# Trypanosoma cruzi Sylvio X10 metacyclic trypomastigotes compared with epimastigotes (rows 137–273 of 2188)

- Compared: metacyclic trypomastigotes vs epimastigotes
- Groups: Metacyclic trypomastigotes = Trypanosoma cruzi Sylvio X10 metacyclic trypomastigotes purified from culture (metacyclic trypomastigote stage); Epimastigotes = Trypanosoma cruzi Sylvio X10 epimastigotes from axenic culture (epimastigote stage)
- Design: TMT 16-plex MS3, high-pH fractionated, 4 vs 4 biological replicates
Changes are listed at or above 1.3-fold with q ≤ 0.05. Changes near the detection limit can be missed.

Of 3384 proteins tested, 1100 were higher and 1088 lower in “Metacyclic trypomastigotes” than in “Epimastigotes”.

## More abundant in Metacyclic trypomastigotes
TCDM_12448 (Cilia- and flagella-associated protein 58 central coiled coil domain-containing protein): 5.5×; C3747_130g53 (Uncharacterized protein): 5.5×; Tc00.1047053509339.10 (Uncharacterized protein): 5.5×; C4B63_17g221 (Aurora kinase): 5.4×; C4B63_2g150 (Sperm-tail PG-rich repeat): 5.4×; TCDM_14419 (Histone H3 variant): 5.4×; C4B63_58g111 (Vacuolar protein sorting-associated protein 51 homolog): 5.4×; C4B63_14g155 (Paraflagellar rod component): 5.3×; A0A6B7FNM3 (Phosphodiesterase): 5.3×; C4B63_101g13 (Uncharacterized protein): 5.2×; TCDM_04273 (Uncharacterized protein): 5.2×; C4B63_10g287 (Paraflagellar rod protein 2): 5.2×; TCDM_02059 (Dynein regulatory complex subunit 3): 5.2×; C4B63_10g489 (Arf-GAP domain-containing protein): 5.1×; C4B63_4g98 (Uncharacterized protein): 5×; TCDM_07787 (Thioredoxin): 5×; Tc00.1047053509051.20 (Amastin, putative): 5×; C3747_69g187 (Putative dynein arm light chain): 5×; C3747_35g119 (Putative inosine-guanine nucleoside hydrolase): 4.9×; C4B63_2g410 (Uncharacterized protein): 4.9×; C4B63_95g37 (Uncharacterized protein): 4.9×; ECC02_002953 (Uncharacterized protein): 4.8×; ECC02_002814 (WASH complex subunit strumpellin): 4.8×; TCDM_07383 (Uncharacterized protein): 4.8×.
C4B63_81g98 (Uncharacterized protein): 4.7×; TCDM_01363 (Inosine/uridine-preferring nucleoside hydrolase domain-containing protein): 4.7×; C4B63_20g218 (phosphopyruvate hydratase): 4.7×; Q5XLF1 (Paraflagellar rod protein PFR5): 4.7×; TCDM_03814 (Uncharacterized protein): 4.6×; TCDM_13526 (Leishmanolysin-like peptidase): 4.6×; C4B63_42g60 (Putative amastin): 4.6×; C4B63_57g120 (Flagellar Member 1): 4.6×; Tc00.1047053505999.70 (Uncharacterized protein): 4.6×; C4B63_35g78 (Flagellar calcium-binding 24 kDa protein): 4.6×; C3747_1g174c (Dynein light chain roadblock): 4.5×; C3747_187g137c (Uncharacterized protein): 4.5×; C3747_69g114 (Uncharacterized protein): 4.5×; Tc00.1047053506963.90 (Calmodulin, putative): 4.5×; TCDM_04591 (Uncharacterized protein): 4.5×; Tc00.1047053510351.120 (Nudix hydrolase domain-containing protein): 4.5×; C3747_92g123 (Alanine--tRNA ligase): 4.5×; Tc00.1047053510431.20 (Uncharacterized protein): 4.5×; Tc00.1047053504199.20 (P25-alpha): 4.5×; MOQ_000828 (Retrotransposon hot spot (RHS) protein, putative): 4.5×; C4B63_55g56 (Uncharacterized protein): 4.4×; C4B63_351g27c (DUF1935 domain-containing protein): 4.4×; C4B63_20g220 (Autophagy-related protein 27): 4.4×; C3747_133g46 (Paralyzed flagella protein 16): 4.4×.
TCDM_02821 (Thiolase protein-like protein): 4.4×; C3747_47g91 (EF-hand domain-containing protein): 4.4×; C4B63_47g59 (Dynein heavy chain coiled coil stalk domain-containing protein): 4.3×; C4B63_6g409 (Uncharacterized protein): 4.3×; C3747_33g165 (Leishmanolysin-like peptidase): 4.3×; TCDM_03219 (Uncharacterized protein): 4.3×; TCDM_07745 (Regulatory subunit of protein kinase a-like protein): 4.3×; TCDM_05949 (Dynein regulatory complex protein 1/2 N-terminal domain-containing protein): 4.3×; C4B63_42g196 (Uncharacterized protein): 4.3×; TCDM_01262 (Uncharacterized protein): 4.2×; Tc00.1047053511367.129 (Thioesterase domain-containing protein): 4.2×; C3747_97g183 (Uncharacterized protein): 4.2×; C4B63_47g81 (Uncharacterized protein): 4.2×; TCDM_11487 (Neutral sphingomyelinase activation associated factor-like protein): 4.2×; TCDM_08622 (Abnormal spindle-like microcephaly-associated protein ASH domain-containing protein): 4.2×; TCDM_13865 (Nucleoplasmin-like domain-containing protein): 4.2×; C4B63_23g72 (Uncharacterized protein): 4.2×; TCDM_05802 (Outer dynein arm docking complex protein): 4.2×; C4B63_4g269 (Uncharacterized protein): 4.2×; C4B63_45g228 (Paraflagellar rod component): 4.2×; TCDM_04158 (adenylate kinase): 4.1×.

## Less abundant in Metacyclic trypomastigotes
C4B63_10g119 (Putative 60S ribosomal protein L4): 5.6×; C4B63_79g1 (Putative R27-2 protein): 5.6×; ECC02_001753 (60S ribosomal protein L13): 5.5×; MOQ_006387 (Rab-GAP TBC domain-containing protein): 5.5×; C4B63_28g163 (Uncharacterized protein): 5.5×; TCDM_06461 (Protein phosphatase 2C): 5.5×; C4B63_4g419 (Guanine nucleotide-binding protein-like 3 N-terminal domain-containing protein): 5.4×; TCDM_10211 (Exonuclease domain-containing protein): 5.4×; ECC02_005982 (Uncharacterized protein): 5.4×.
C3747_21g175 (Uncharacterized protein): 5.4×; C4B63_214g13 (Putative UDP-Gal or UDP-GlcNAc-dependent glycosyltransferase): 5.4×; O00822 (Large ribosomal subunit protein eL28): 5.3×; C4B63_51g207 (Nodulin-like domain-containing protein): 5.3×; C4B63_25g232 (Uncharacterized protein): 5.2×; Tc00.1047053510329.190 (Uncharacterized protein): 5.2×; C4B63_12g209 (Putative 60S ribosomal protein L24): 5.1×; RibpS4 (40S ribosomal protein S4): 5.1×; C4B63_148g34 (Putative pumilio/PUF RNA binding protein 7): 5.1×.
C4B63_212g19 (Putative 40S ribosomal protein S21): 5×; C4B63_42g179 (Ribosome biogenesis regulatory protein): 5×; TCDM_00629 (Pumilio): 4.9×; C4B63_81g40 (RNA helicase): 4.9×; C4B63_2g70 (Uncharacterized protein): 4.9×; C4B63_12g158 (Nodulin-like domain-containing protein): 4.9×; C4B63_6g139 (Putative NADPH--cytochrome P450 reductase): 4.8×; C3747_32g141 (Putative glycerate kinase): 4.8×; TCDM_04573 (Uncharacterized protein): 4.8×.
C4B63_295g27 (Putative 60S ribosomal protein L6): 4.8×; Tc00.1047053510247.10 (R27-2 protein, putative): 4.8×; ECC02_008895 (Glutamate dehydrogenase): 4.8×; C3747_10g952c (40S ribosomal protein S26): 4.7×; Tc00.1047053507949.50 (Uncharacterized protein): 4.7×; ECC02_002331 (EF-hand domain-containing protein): 4.6×; C4B63_356g4 (Hexosyltransferase): 4.6×; Tc00.1047053511001.120 (60S ribosomal protein L18a): 4.6×; C4B63_35g375 (Uncharacterized protein): 4.6×.
C3747_247g16 (DRBM domain-containing protein): 4.6×; C4B63_54g29 (Small ribosomal subunit protein eS1): 4.5×; TCDM_07522 (C2H2-type domain-containing protein): 4.5×; C4B63_76g32 (Putative guide RNA associated protein, GAP2): 4.5×; TCDM_08270 (inositol-3-phosphate synthase): 4.5×; TCDM_02298 (Phytoene synthase): 4.5×; C3747_148g104 (Peptide deformylase): 4.5×; C4B63_2g729 (Structural maintenance of chromosomes protein): 4.5×; C3747_60g169 (Uncharacterized protein): 4.4×.
Tc00.1047053511033.29 (Uncharacterized protein): 4.4×; TCDM_03128 (DNA topoisomerase 2): 4.4×; C4B63_2g412 (Putative R27-2 protein): 4.4×; C4B63_14g560c (Large ribosomal subunit protein eL22): 4.4×; Tc00.1047053503453.30 (60S ribosomal protein L30, putative): 4.3×; Tc00.1047053507681.150 (40S ribosomal protein S24): 4.3×; C4B63_76g58 (Tripartite attachment complex protein 102): 4.3×; C4B63_95g16 (Uncharacterized protein): 4.3×; C3747_144g140 (Elongation factor 1-alpha): 4.3×.
C4B63_9g219 (protein-tyrosine-phosphatase): 4.2×; C4B63_2g185 (Prostaglandin F2alpha synthase): 4.2×; TCDM_01290 (60S ribosomal export protein NMD3): 4.2×; C4B63_208g37 (Putative kinetoplast DNA-associated protein): 4.2×; TCDM_09575 (Trichohyalin): 4.2×; C3747_1g478 (Frag1/DRAM/Sfk1 family): 4.2×; C4B63_6g412 (Mitochondrial RNA binding complex 1 subunit): 4.2×; Tc00.1047053511911.110 (ATP-dependent RNA helicase): 4.1×; C4B63_12g196 (Uncharacterized protein): 4.1×.
TCDM_02494 (Serine-palmitoyl-CoA transferase): 4.1×; C4B63_253g14 (Uncharacterized protein): 4×; TCDM_02884 (ABC1 protein): 4×; C4B63_31g46 (Structural maintenance of chromosomes protein): 4×; C4B63_207g16 (Putative 40S ribosomal protein S2): 4×.